== PGM2L1 (Glucose 1,6-bisphosphate synthase) in Homo sapiens (entries 1 to 206 of 619) ==

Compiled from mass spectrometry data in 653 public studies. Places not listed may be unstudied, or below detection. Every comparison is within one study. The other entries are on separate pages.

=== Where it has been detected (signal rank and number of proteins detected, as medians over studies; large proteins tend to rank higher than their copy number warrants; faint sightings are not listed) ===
- hippocampal graft (Homo sapiens with Mus musculus)  #330 of 7600 (1 study)
- iPSC-derived dopaminergic neurons  #380 of 8800 (1 study)
- perirhinal cortex  #280 of 4900 (1 study)
- CA1 region of hippocampus  #300 of 5300 (1 study)
- hair shaft  #87 of 440 (1 study)
- premotor cortex  #260 of 3700 (1 study)
- entorhinal cortex  #320 of 4800 (1 study)
- iPSC-derived neuronal cells  #450 of 7600 (1 study)
- COR-L24 cells  #520 of 8500 (1 study)
- cortical organoids  #470 of 4900 (4 studies, 250 to 630)
- neurons  #520 of 5800 (1 study)
- cerebral cortex  #470 of 4600 (6 studies, 340 to 570)
- temporal cortex  #480 of 4800 (2 studies, 370 to 600)
- dentate gyrus  #500 of 4900 (1 study)
- temporal lobe  #450 of 3800 (1 study)
- dorsolateral prefrontal cortex  #390 of 2800 (1 study)
- induced neurons  #570 of 5900 (5 studies, 330 to 1600)
- red blood cells  #220 of 840 (3 studies, 160 to 260)
- substantia nigra  #570 of 5000 (2 studies, 520 to 620)
- blood  #400 of 2200 (2 studies, 300 to 510)
- reticulocytes  #300 of 1200 (1 study)
- midbrain organoids  #600 of 4400 (2 studies, 310 to 890)
- iPSC-derived midbrain dopaminergic neurons  #750 of 6800 (2 studies, 540 to 970)
- prefrontal cortex  #380 of 1600 (3 studies, 360 to 910)
- iPSC-derived neural cells  #880 of 8300 (1 study)
- hippocampus  #620 of 4100 (4 studies, 280 to 750)
- frontal cortex  #580 of 3500 (6 studies, 430 to 900)
- NIH:OVCAR-3 cells  #700 of 4900 (1 study)
- double-positive cells  #760 of 5800 (1 study)
- cortical plate  #510 of 2600 (1 study)
- Ewing sarcoma xenograft tumors (Homo sapiens with Mus musculus)  #760 of 5600 (1 study)
- AGS cells  #740 of 5300 (3 studies, 600 to 1600)
- brain  #700 of 4700 (5 studies, 270 to 1900)
- subplate  #300 of 830 (1 study)
- olfactory bulb  #590 of 3000 (2 studies, 480 to 700)
- kidney tubular epithelial cells  #1000 of 9200 (1 study)
- nasal epithelium ALI culture  #730 of 4300 (1 study)
- prostate cancer organoids  #940 of 7100 (1 study)
- middle temporal gyrus  #640 of 3200 (1 study)
- iPSC-derived astrocytes (Homo sapiens with JC polyomavirus)  #990 of 7600 (1 study)
- iPSC-derived neurons  #950 of 6800 (6 studies, 380 to 2400)
- A549-hACE2 cells  #950 of 6700 (1 study)
- nasal epithelium ALI culture (Homo sapiens with Severe acute respiratory syndrome coronavirus 2)  #780 of 4300 (1 study)
- striatum  #360 of 840 (1 study)
- blood outgrowth endothelial cells  #1100 of 8300 (1 study)
- A549-hACE2 cells (Homo sapiens with Severe acute respiratory syndrome coronavirus 2)  #1100 of 6700 (1 study)
- amygdala  #540 of 1700 (1 study)
- cardiac endothelial cells  #1200 of 8400 (1 study)
- pluripotent stem cell-derived neurons  #840 of 4100 (1 study)
- iPSC-derived cortical neurons  #980 of 5500 (2 studies, 440 to 1500)
- medulla oblongata  #720 of 2900 (1 study)
- ABC-1 cells  #780 of 3300 (1 study)
- GSC456 glioblastoma stem cells  #1100 of 7000 (1 study)
- NCI-H660 cells  #1300 of 9500 (1 study)
- brainstem  #860 of 4000 (1 study)
- lung endothelial cells  #1300 of 8500 (1 study)
- bone marrow reticulocytes  #600 of 1700 (1 study)
- liver endothelial cells  #1300 of 8400 (1 study)
- tear fluid  #810 of 3200 (2 studies, 260 to 1400)
- trophectoderm-like cells  #1300 of 8600 (1 study)
- sensorimotor cortex  #830 of 3200 (1 study)
- lentoid bodies  #1400 of 8700 (1 study)
- cerebral thrombus  #340 of 530 (1 study)
- HPAC cells  #970 of 4100 (2 studies, 840 to 1100)
- white matter  #780 of 2600 (5 studies, 530 to 960)
- blood platelets  #940 of 3700 (2 studies)
- HUVEC  #1300 of 6500 (5 studies, 980 to 2000)
- hESC-derived organoids  #1300 of 7200 (1 study)
- cerebral organoids  #1300 of 6500 (6 studies, 440 to 2300)
- glioblastoma cells  #1300 of 6800 (4 studies, 910 to 4100)
- MRC-5 cells (Homo sapiens with Simian adenovirus Y25 with Severe acute respiratory syndrome coronavirus 2)  #1300 of 5900 (1 study)
- umbilical vein endothelial cells  #1300 of 5900 (3 studies, 1200 to 2500)
- MRC-5 cells  #1300 of 5900 (1 study)
- medulloblastoma tumor  #1500 of 8300 (1 study)
- glioblastoma tumor  #940 of 3100 (1 study)
- kidney endothelial cells  #1600 of 8500 (1 study)
- U251 cells  #1300 of 5400 (3 studies, 1000 to 1900)
- cerebellar white matter  #510 of 890 (1 study)
- HFFF2 cells (Homo sapiens with Human betaherpesvirus 5)  #1400 of 6800 (1 study)
- NCI-H1975 cells  #1300 of 5500 (2 studies, 910 to 1700)
- upper respiratory tract swabs (Homo sapiens with Severe acute respiratory syndrome coronavirus 2)  #610 of 1200 (1 study)
- cortical neurons  #820 of 2200 (1 study)
- skull  #1200 of 4200 (2 studies, 1100 to 1200)
- intervertebral disc  #680 of 1400 (1 study)
- brain endothelial cells  #1700 of 8500 (1 study)
- H441 cells  #1600 of 7600 (3 studies, 980 to 1700)
- vertebra  #1400 of 5700 (1 study)
- carotid atherosclerotic plaque  #1200 of 4400 (1 study)
- DAOY cells  #1500 of 5900 (2 studies, 940 to 2000)
- parietal cortex  #1200 of 3700 (1 study)
- occipital cortex  #1200 of 3800 (1 study)
- placenta barrier model  #1600 of 7000 (1 study)
- spinal cord  #550 of 820 (1 study)
- SCaBER cells  #1400 of 5400 (1 study)
- A549 cells (Homo sapiens with Influenza B virus)  #1400 of 5300 (1 study)
- CD4+CCR6+ T cells  #1400 of 5000 (1 study)
- pelvis  #1500 of 5400 (1 study)
- cancer-associated fibroblasts  #1600 of 6700 (2 studies, 1400 to 1900)
- endothelial colony forming cells  #1800 of 8300 (1 study)
- low-grade serous ovarian cancer cells  #1200 of 3400 (1 study)
- endometrium  #1300 of 4000 (1 study)
- renal proximal tubular epithelial cells (Homo sapiens with BK polyomavirus)  #1800 of 7500 (1 study)
- iPSC-derived midbrain progenitor cells  #1700 of 6700 (1 study)
- renal proximal tubular epithelial cells  #1800 of 7500 (1 study)
- A549 cells (Homo sapiens with Simian adenovirus Y25 with Severe acute respiratory syndrome coronavirus 2)  #1600 of 6400 (1 study)
- brain microvascular endothelial cells  #1400 of 4900 (5 studies, 1200 to 3300)
- coronary artery endothelial cells  #1400 of 4700 (3 studies, 1400 to 2700)
- pancreatic ductal adenocarcinoma xenograft (Homo sapiens with Mus musculus)  #1100 of 2800 (1 study)
- pancreatic tumor  #1900 of 8200 (2 studies, 1700 to 2000)
- dermal lymphatic endothelial cells  #1400 of 4600 (1 study)
- small airway  #1100 of 2600 (1 study)
- iPSC-derived cardiomyocyte differentiation culture  #1400 of 4400 (1 study)
- WaGa cells (Homo sapiens with Merkel cell polyomavirus)  #1400 of 4200 (1 study)
- memory T cells  #1600 of 5500 (1 study)
- meninges  #1000 of 2400 (1 study)
- SaOS-2 cells  #1800 of 7000 (1 study)
- stem cell-derived cerebral organoids  #1600 of 5600 (1 study)
- induced pluripotent stem cells  #2000 of 7800 (13 studies, middle half 1600 to 2300)
- articular chondrocytes  #1900 of 7200 (1 study)
- A549 cells  #1800 of 6300 (24 studies, middle half 1500 to 2400)
- bronchoalveolar lavage fluid  #1300 of 3200 (2 studies, 970 to 1600)
- paraganglioma  #1300 of 3500 (1 study)
- T-ALL cells  #1900 of 7500 (1 study)
- coronary artery smooth muscle cells  #1400 of 3800 (1 study)
- platelets  #1400 of 3500 (4 studies, 1200 to 1400)
- MOLT-4 cells  #1700 of 5600 (2 studies, 1500 to 2000)
- naive T cells  #1700 of 5400 (1 study)
- glioblastoma stem cells  #1400 of 3400 (1 study)
- medulloblastoma  #2100 of 7700 (2 studies, 1500 to 2700)
- DKFZ-BT40 cells  #1800 of 5600 (1 study)
- embryonic stem cells  #2000 of 7200 (5 studies, 1300 to 4100)
- KBM-7 cells  #2100 of 7500 (1 study)
- high-grade glioma  #1600 of 4600 (1 study)
- aortic endothelial cells  #1900 of 6100 (2 studies, 1700 to 2000)
- soleus muscle  #1400 of 3600 (1 study)
- motor cortex  #1300 of 3000 (1 study)
- regulatory T cells  #1300 of 3100 (1 study)
- skeletal muscle  #1500 of 3600 (6 studies, 350 to 1900)
- pancreatic stroma  #1800 of 5300 (1 study)
- MKL-1 cells (Homo sapiens with Merkel cell polyomavirus)  #1500 of 3900 (1 study)
- Hs 578T cells  #1800 of 5500 (1 study)
- pleura  #1800 of 5500 (1 study)
- osteosarcoma cells  #2100 of 7100 (1 study)
- honeycomb cyst airway  #1500 of 3500 (1 study)
- EA.hy926 cells  #2200 of 7900 (2 studies, 2000 to 2400)
- Purkinje cells  #1400 of 3400 (1 study)
- thrombus  #1000 of 1800 (2 studies, 610 to 1500)
- patient-derived glioblastoma cells  #1600 of 4100 (1 study)
- telencephalic organoids  #2000 of 5900 (1 study)
- neural stem cells  #2400 of 8400 (2 studies, 2300 to 2500)
- fibroblasts (Homo sapiens with Human betaherpesvirus 5)  #2100 of 6900 (1 study)
- thoracic aorta  #2100 of 6800 (1 study)
- HFFF2 cells  #2100 of 6700 (1 study)
- neural progenitor cells  #2200 of 7300 (3 studies, 1700 to 3900)
- fibroblasts  #2200 of 7000 (2 studies, 920 to 3500)
- PC-3 cells  #2200 of 6900 (7 studies, 1300 to 3900)
- A549-ACE2 cells  #2100 of 6300 (1 study)
- iPSC-derived endothelial cells  #2200 of 6700 (1 study)
- skull bone marrow  #1800 of 4300 (1 study)
- endothelial cells  #1800 of 4300 (1 study)
- H9 embryonic stem cells  #1800 of 4600 (1 study)
- LM2 cells  #2300 of 7400 (1 study)
- tumor  #2200 of 6200 (1 study)
- MKN cells  #1300 of 2200 (1 study)
- cardiac fibroblasts  #1700 of 3900 (1 study)
- Panc-1 cells  #2200 of 6600 (5 studies, 1500 to 5300)
- nasal mucosa  #1700 of 4000 (1 study)
- dermal microvascular endothelial cells  #2300 of 6700 (2 studies, 1200 to 3300)
- fibroblasts (Homo sapiens with human cytomegalovirus)  #2200 of 6600 (1 study)
- ReN-derived astrocytes  #1300 of 2300 (1 study)
- lung tumor  #2100 of 5700 (4 studies, 1500 to 3100)
- KURAMOCHI cells  #2000 of 5100 (1 study)
- cerebellum  #1700 of 3700 (5 studies, 1200 to 2000)
- epithelium overlying fibroblastic foci  #1400 of 2500 (1 study)
- thymus  #1600 of 3100 (1 study)
- surgical drain fluid  #1200 of 1700 (1 study)
- brain organoids (Homo sapiens with Oropouche virus)  #2000 of 5200 (1 study)
- dermal fibroblasts  #2200 of 5800 (5 studies, 1600 to 4200)
- SK-OV-3 cells  #2000 of 4900 (2 studies, 1400 to 2500)
- organotypic epidermis  #2300 of 6700 (1 study)
- MUTZ-3 cells  #1800 of 4200 (1 study)
- EBC-1 cells  #2400 of 7100 (1 study)
- pancreas  #2300 of 6300 (2 studies, 1600 to 3000)
- PeTa cells  #1700 of 3700 (1 study)
- lung microvascular endothelial cells  #2000 of 4600 (1 study)
- MDA-MB-468 cells  #2200 of 5600 (3 studies, 2000 to 2700)
- type 2 skeletal muscle fibers  #1300 of 1900 (1 study)
- myocardium  #2300 of 6000 (1 study)
- NB1 cells  #2700 of 8300 (2 studies, 1800 to 3500)
- colorectal adenoma  #2100 of 5200 (2 studies, 1500 to 2700)
- astrocytes  #2000 of 4800 (2 studies, 1500 to 2600)
- diffuse intrinsic pontine glioma cells  #1800 of 3800 (1 study)
- myoblasts  #1500 of 2700 (2 studies, 1300 to 1800)
- stem cell-derived cardiomyocyte aggregates  #1900 of 4000 (1 study)
- SK-N-BE(2) cells (Homo sapiens with Human alphaherpesvirus 3)  #2300 of 5600 (1 study)
- testis  #2300 of 5700 (1 study)
- HEK293 Flp-In cells  #2800 of 8400 (1 study)
- conventional CD4+ T cells  #1600 of 3000 (1 study)
- cartilage chondrocytes  #1700 of 3100 (1 study)
- differentiated neural progenitor cells  #2300 of 5900 (1 study)
- ovarian tumor  #2600 of 7300 (3 studies, 2600 to 2800)
- CaOV3 cells  #2200 of 5000 (1 study)
- colon cancer cells  #2400 of 6100 (1 study)
- glioma stem cells  #2800 of 8500 (2 studies, 2100 to 3600)
- aortic valve  #1900 of 3800 (1 study)
- pancreatic β-like cell spheroids  #1500 of 2400 (1 study)